## rpn-11 26S proteasome regulatory subunit RPN11 in Neurospora crassa

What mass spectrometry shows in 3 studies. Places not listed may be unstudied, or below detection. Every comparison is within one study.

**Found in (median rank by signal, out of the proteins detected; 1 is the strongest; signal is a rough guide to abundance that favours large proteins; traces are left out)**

• conidia	no. 420 of 3600 (1 study)
• mycelium	no. 500 of 3600 (1 study)
• cultured cells	no. 720 of 3200 (2 studies, 540 to 890)